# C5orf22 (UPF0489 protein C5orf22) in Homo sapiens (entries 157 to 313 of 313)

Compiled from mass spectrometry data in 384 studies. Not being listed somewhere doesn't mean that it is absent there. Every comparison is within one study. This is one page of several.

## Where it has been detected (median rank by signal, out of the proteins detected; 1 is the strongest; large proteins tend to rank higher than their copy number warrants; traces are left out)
• MDA-MB-231 cells; rank 4400 of 7000 (9 studies, middle half 3500 to 4900)
• lentoid bodies; rank 4900 of 8700 (1 study)
• AGS cells; rank 4200 of 6500 (2 studies, 3700 to 4800)
• Huh7 cells; rank 4800 of 8200 (5 studies, 3700 to 5100)
• trophectoderm-like cells; rank 4900 of 8600 (1 study)
• SK-MEL-2 cells; rank 4300 of 6600 (1 study)
• iPSC-derived endothelial cells; rank 4400 of 6700 (1 study)
• NALM-6 cells; rank 4800 of 8100 (1 study)
• fibroblasts (Homo sapiens with Murine respirovirus); rank 4600 of 7300 (1 study)
• Caco-2 cells; rank 4500 of 7100 (2 studies, 4200 to 4800)
• 1321N1 cells; rank 5600 of 11000 (1 study)
• U1 cells (Homo sapiens with Human immunodeficiency virus 1); rank 4300 of 6400 (1 study)
• SKOV3-IP1 cells; rank 4300 of 6300 (1 study)
• TEX cells; rank 4400 of 6800 (1 study)
• renal proximal tubular epithelial cells; rank 4300 of 6400 (1 study)
• fibroblasts; rank 4600 of 7300 (1 study)
• BJ-5ta cells; rank 4400 of 6400 (1 study)
• T-ALL cells; rank 4700 of 7500 (1 study)
• VCaP cells; rank 4600 of 7100 (1 study)
• cardiac organoids; rank 4500 of 6600 (1 study)
• organotypic epidermis; rank 4500 of 6700 (1 study)
• glioblastoma cells; rank 5200 of 8700 (2 studies, 3900 to 6500)
• choroid plexus organoids; rank 4400 of 6300 (1 study)
• leukemic stem/progenitor cells; rank 4900 of 7800 (1 study)
• renal proximal tubular epithelial cells (Homo sapiens with BK polyomavirus); rank 4500 of 6400 (1 study)
• cancer cell lines; rank 4500 of 6600 (1 study)
• lung endothelial cells; rank 5100 of 8500 (1 study)
• aortic endothelial cells; rank 5200 of 8600 (1 study)
• Merkel cell carcinoma xenograft tumor (Homo sapiens with Mus musculus); rank 5800 of 11000 (1 study)
• Caco-2 cells (Homo sapiens with Severe acute respiratory syndrome coronavirus 2); rank 4800 of 7400 (1 study)
• A549-hACE2 cells (Homo sapiens with Severe acute respiratory syndrome coronavirus 2); rank 4600 of 6700 (1 study)
• kidney endothelial cells; rank 5200 of 8500 (1 study)
• Mast97 cells; rank 5300 of 8700 (1 study)
• TT cells; rank 5100 of 8100 (1 study)
• OCI-Ly1 cells; rank 5100 of 7900 (1 study)
• microglia; rank 4800 of 7200 (1 study)
• HMC3 cells; rank 5100 of 8200 (1 study)
• endothelial colony forming cells; rank 5200 of 8300 (1 study)
• Huh7 cells (Homo sapiens with Severe acute respiratory syndrome coronavirus 2); rank 5000 of 7600 (1 study)
• MAST109 cells; rank 5300 of 8700 (1 study)
• colon organoids; rank 5000 of 7500 (1 study)
• Calu-3 cells (Homo sapiens with Severe acute respiratory syndrome coronavirus 2); rank 5000 of 7500 (2 studies, 4900 to 5000)
• A549-hACE2 cells; rank 4700 of 6700 (1 study)
• iPSC-derived neural cells; rank 5200 of 8300 (1 study)
• MCF10A cells; rank 4900 of 7400 (3 studies, 4300 to 5900)
• MCF7 and T47D cells; rank 4900 of 7400 (1 study)
• medulloblastoma; rank 4900 of 7200 (1 study)
• H441 cells; rank 5100 of 7700 (2 studies, 5000 to 5200)
• Ewing sarcoma cells; rank 5000 of 7300 (1 study)
• liver endothelial cells; rank 5300 of 8400 (1 study)
• placenta barrier model; rank 4900 of 7200 (1 study)
• cardiac endothelial cells; rank 5300 of 8400 (1 study)
• LM2 cells; rank 5000 of 7400 (1 study)
• brain endothelial cells; rank 5400 of 8500 (1 study)
• liver; rank 5100 of 7500 (2 studies, 4800 to 5400)
• Calu-3 cells; rank 5100 of 7400 (2 studies)
• HT-29 cells; rank 5600 of 9100 (3 studies, 860 to 6300)
• SNU-C5 cells; rank 5400 of 8000 (1 study)
• blood outgrowth endothelial cells; rank 5600 of 8300 (1 study)
• SNU-C5 cells (Homo sapiens with Escherichia coli); rank 5900 of 9100 (1 study)
• mobilized peripheral blood CD34+ cells; rank 5600 of 8300 (1 study)
• KCNR cells; rank 5800 of 8700 (1 study)
• LPS141 cells; rank 5600 of 8200 (1 study)
• colorectal tumor; rank 6400 of 10000 (1 study)

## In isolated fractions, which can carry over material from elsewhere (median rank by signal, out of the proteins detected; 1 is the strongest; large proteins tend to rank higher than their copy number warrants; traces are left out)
• SW480 cells, culture medium; rank 1500 of 5100 (1 study)

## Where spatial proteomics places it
• cytosol; U2OS cells, Flp-In 293 cells, HEK293 cells, CFBE41o- cells

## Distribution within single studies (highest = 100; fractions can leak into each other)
• KYSE-270 cells 100, COR-L24 cells 59, SU.86.86 cells 49, TT cells 40
• PH5CH hepatocytes 100, SNU-182 cells 92, Hep3B cells 89, HepG2 cells 69, down to HLF cells 34
• NCI-H1975 cells 100, NCI-H2030 cells 76, A431 cells 53, SK-MEL-147 cells 53, down to BLM cells 27
• HPAC cells 100, MIA PaCa-2 cells 81, PANC-1 cells 80, Panc 10.05 cells 23, down to AsPC-1 cells 13
• PH5CH cells 100, SNU-182 cells 92, Hep3B cells 89, PH5CM-LTb1 cells 71, down to HLF cells 34
• NCI-H23 cells culture medium 100, NCI-H1975 cells culture medium 62, NCI-H1437 cells culture medium 40
• fractions of neural stem cells: cytosol 100, whole 77, nucleus 18

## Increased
• adrenal gland tissue from children; adrenocortical tumour vs normal adrenal tissue: 1.6× (n=32)
• primary human brain astrocytes cultured from healthy cortical tissue; HIV-1 and SARS-CoV-2 co-infection vs mock: 1.5× (n=3)
• patient-derived GNS166 glioma stem cells cultured as adherent neural stem cell cultures; 5 µM FRB56 vs untreated: 1.7× (n=4)
• human FreeStyle 293-F (HEK293) suspension cells; AAV5 triple transfection (72 h) vs mock transfection: 1.7× (n=3)
• human HEK293T cells; MLN4924 (2 µM, 24 h) vs DMSO: 2.8× (n=3)
• human HEK293T cells; MG132 vs DMSO in complete medium: 2.1× (n=4)
• human HEK293T cells; MLN4924 vs DMSO in complete medium: 2.5× (n=4)
• human HEK293T cells; MG132 vs DMSO in cysteine-free medium: 1.9× (n=4)
• human HEK293T cells; MLN4924 vs DMSO in cysteine-free medium: 2× (n=4)
• hepatic progenitor cells (day 9 of differentiation) derived from human embryonic stem cells; HNF4A DNA-binding domain deletion vs wild type, at day 9: 2.5× (n=4)
• human induced pluripotent stem cells 201B7 vs human dermal fibroblasts HDF1388 in culture; iPSC 201B7 vs parental dermal fibroblasts: 2.5× (n=3)
• human K562 cells; 10-fold excess cysteine vs complete medium (24 h): 1.8× (n=4)
• liver tissue from patients with hepatocellular carcinoma; hepatocellular carcinoma tumor vs adjacent non-tumor tissue: 2.4× (n=124)
• human LNCaP prostate cancer cells vs human RWPE-1 benign prostate epithelial cells; LNCaP prostate cancer cells vs benign RWPE-1 cells, both in MEM: 2.4× (n=3)
• early-stage non-small cell lung cancer tumours; large cell neuroendocrine carcinoma vs adenocarcinoma: 1.5× (n=10)
• human MDA-MB-468 breast cancer cells; CD44 siRNA knockdown vs control: 1.3× (n=3)
• human PaTu-8902 pancreatic cancer cells; 5 uM brequinar (24 h) vs DMSO: 1.3× (n=3)
• human PaTu-8902 pancreatic cancer cells; 500 nM brequinar (7 days) vs DMSO: 1.4× (n=3)
• human PaTu-8902 pancreatic cancer cells; 5 uM brequinar (7 days) vs DMSO: 2.5× (n=3)
• in vitro differentiated human SGBS adipocytes; 10 µM TBBPA vs DMSO (8 days): 2× (n=4)
• human SW620 colorectal adenocarcinoma cells; Pladienolide B (1.5 nM, 48 h) vs untreated: 1.4× (n=3)
• human U251 glioblastoma cells under continuous temozolomide treatment; temozolomide for 21 days vs untreated: 1.8× (n=5)
• human U-2 OS osteosarcoma cells; 32 °C vs 37 °C in CPSF6 knockdown cells: 1.8× (n=4)
• human umbilical vein endothelial cells (HUVEC) cultured under flow or static conditions; oscillatory shear stress vs static: 1.5× (n=4)

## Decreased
• human 1BR3-hTERT immortalized fibroblasts; 6 Gy irradiation (48 h) vs untreated, in PBRM1 knockout cells: 1.7× (n=2)
• human A549 lung carcinoma cells; cisplatin vs dimethylformamide vehicle: 1.6× (n=5)
• human HEK293 cells; BI03058451 (1 µM, 24 h) vs DMSO: 1.6× (n=3)
• human HEK293 cells; cycloheximide (100 µg/ml, 24 h) vs DMSO: 1.5× (n=3)
• human HEK293 cells; CC-885 (1 µM, 24 h) vs DMSO: 1.6× (n=3)
• human HEK cells with inducible His-tagged SPG7; doxycycline-induced SPG7 E409Q vs uninduced (DMSO): 1.6× (n=5)
• human HEK293T cells; cysteine-free medium vs complete medium (24 h): 1.7× (n=4)
• human hematopoietic stem cells cultured ex vivo; day 11 vs day 7 of culture: quantified only in Day 7 (n=4)
• human HMC3 microglial cells; narciclasine (24 h) vs DMSO: 2× (n=3)
• human HMC3 microglial cells; Torin2 (24 h) vs DMSO: 1.7× (n=3)
• human Huh7.5 hepatoma cells transduced with lentivirus; dengue virus 2 infection vs mock, in empty-vector control cells: 2× (n=5)
• proliferative early-passage human IMR90 lung fibroblasts; serum starvation (0.01% FBS, 1 day) vs complete medium: 1.8× (n=3)
• human iPSC-derived cells carrying doxycycline-inducible NGN2, cultured feeder-free; day 7 of neuronal induction vs undifferentiated iPSCs: 2.3× (n=3)
• human iPSC-derived cells carrying doxycycline-inducible NGN2, cultured feeder-free; day 14 of neuronal induction vs undifferentiated iPSCs: 3.5× (n=3)
• human iPSC-derived cardiomyocytes; day 60 vs day 5 of maturation, wild type: 5.2× (n=3)
• human iPSC-derived cardiomyocytes; day 60 vs day 5 of maturation, cTnC D65A mutant: 8.1× (n=3)
• human induced pluripotent stem cells differentiated into keratinocytes in culture; day 17 of differentiation vs day 0: 2.6× (n=5)
• human KOLF2.1J iPSCs differentiated into neurons in culture; day 7 of neuronal differentiation vs undifferentiated iPSCs: 1.5× (n=5)
• human KOLF2.1J iPSCs differentiated into neurons in culture; day 14 of neuronal differentiation vs undifferentiated iPSCs: 1.5× (n=5)
• human KOLF2.1J iPSCs differentiated into neurons in culture; day 21 of neuronal differentiation vs undifferentiated iPSCs: 2.2× (n=5)
• human KOLF2.1J iPSCs differentiated into neurons in culture; day 28 of neuronal differentiation vs undifferentiated iPSCs: 2.7× (n=5)
• human NGN3-inducible iPSC-derived neurons (NGN3m line) differentiated in culture; day 5 vs day 0 of doxycycline-induced NGN3 differentiation: 6.9× (n=3)
• human NGN3-inducible iPSC-derived neurons (NGN3m line) differentiated in culture; day 5 vs day 3 of doxycycline-induced NGN3 differentiation: 5.9× (n=3)
• human iPSC-derived (KOLF2.1J) neurons differentiated for 21 days; HSV-1 (MOI 1, 5 days) vs mock infection: 1.9× (n=3)
• human Ff-I01 iPSCs differentiated into hepatocyte-like cells in 2D culture; day 9 of differentiation vs day 0 iPSCs: 1.5× (n=3)
• human Ff-I01 iPSCs differentiated into hepatocyte-like cells in 2D culture; day 11 of differentiation vs day 0 iPSCs: 2.8× (n=3)
• human Ff-I01 iPSCs differentiated into hepatocyte-like cells in 2D culture; day 13 of differentiation vs day 0 iPSCs: 2.6× (n=3)
• human Ff-I01 iPSCs differentiated into hepatocyte-like cells in 2D culture; day 17 of differentiation vs day 0 iPSCs: 4× (n=2)
• human Ff-I01 iPSCs differentiated into hepatocyte-like cells in 2D culture; day 21 of differentiation vs day 0 iPSCs: 1.9× (n=3)
• human KGN granulosa tumor cells; PUM2 siRNA vs non-targeting siRNA: 1.9× (n=3)
• human MDA-MB-231 breast cancer cells; palbociclib (7 days) vs DMSO, in serum-containing medium: 1.5× (n=2)
• human MDA-MB-231 breast cancer cells; palbociclib (7 days) vs DMSO, serum-free medium for the last 24 h: 1.4× (n=3)
• serum-free culture medium of human MDA-MB-231 breast cancer cells; palbociclib (7 days) vs DMSO: 1.5× (n=3)
• human NB1 neuroblastoma cells; ALKAL2 with lorlatinib vs ALKAL2 alone, 24 h: 1.5× (n=2)
• human NCI-H660 cells; compound T (48 h) vs DMSO: 1.6× (n=3)
• human OMM2.5 uveal melanoma cells expressing Cas9 with a doxycycline-inducible CDS2 sgRNA; doxycycline-induced CDS2 knockout vs DMSO vehicle: 1.4× (n=3)
• pancreatic cells differentiated in vitro from human embryonic stem cell line HUES8; day 59 duct-like organoids vs day 13 pancreatic progenitors: 1.5× (n=3)
• human SH-SY5Y neuroblastoma cells; retinoic acid in 10% FBS for 6 days vs undifferentiated: 2.6× (n=3)
• human SH-SY5Y neuroblastoma cells; retinoic acid then retinoic acid plus TPA in 10% FBS for 6 days vs undifferentiated: 3.1× (n=3)
• human SH-SY5Y neuroblastoma cells; retinoic acid then retinoic acid plus TPA in 3% FBS for 6 days vs undifferentiated: 1.8× (n=3)
• human SUM159 breast cancer cells; MZ1-resistant vs parental: 2.8× (n=4)
• human THP-1 cells; Semliki Forest virus infection vs mock: 2.5× (n=4)
• PMA-differentiated human THP-1 macrophages; MVA infection (12 h) vs mock-infected (12 h): 1.4× (n=2)
• PMA-differentiated human THP-1 macrophages; MVA infection with cytosine arabinoside (12 h) vs mock-infected (12 h): 1.5× (n=2)
• human U251 glioblastoma cells under continuous temozolomide treatment; temozolomide for 6 days vs untreated: 1.5× (n=5)
• tissue-engineered human veins; reconditioning with whole blood vs decellularized: 1.6× (n=15)

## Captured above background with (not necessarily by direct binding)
• GFP pull-downs from chromatin-enriched fractions of human cells; GFP-ELOF1 pull-down vs GFP alone, untreated: quantified only in ELOF1 (n=4)
• GFP pull-downs from chromatin-enriched fractions of human cells; GFP-ELOF1 pull-down vs GFP alone, after UV: quantified only in ELOF1 UV (n=4)
• APEX proximity-labelling streptavidin pull-downs from human HEK293 cells expressing mu-opioid receptor; EYA4-APEX vs cytosolic APEX: 7.3× (n=3)

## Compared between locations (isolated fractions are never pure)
• Homo sapiens CD4+ T cells; nucleus vs cytosol, resting cells: 3.4× lower (n=3)
• Homo sapiens CD4+ T cells; membrane/organelle fraction vs cytosol, resting cells: 2.6× lower (n=3)
• laser-microdissected epithelial cells from human fallopian tube lesions and high-grade serous carcinoma; FOXJ1-positive vs FOXJ1-negative epithelium: 2.4× higher (n=25)
• Homo sapiens; foreskin fibroblasts vs H9 embryonic stem cells: 1.4× higher (n=3)
• Homo sapiens; HLE cells vs PH5CH hepatocytes: 2.7× lower (n=3)
• Homo sapiens; hiPS cells vs HEK293 cells, both carrying inducible KRAB-dCas9: 2.7× higher (n=3)
• human neural stem cells; nucleus vs whole cell input: 4× lower (n=4)
• human neural stem cells; nucleus vs cytosol: 5.2× lower (n=4)
• Homo sapiens; hSYN1::dTomato+ neurons vs SOX2::EGFP+ progenitors at day 40: 1.4× higher (n=3)
• Homo sapiens; PC3 vs 22RV1 cells, both vehicle controls in full medium: 1.8× lower (n=2)

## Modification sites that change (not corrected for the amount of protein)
• S197 phosphorylation (Q49AR2): human BL-2 Burkitt lymphoma cells; 30 min anti-IgM stimulation vs unstimulated, both with DMSO solvent: 1.4× higher (n=2)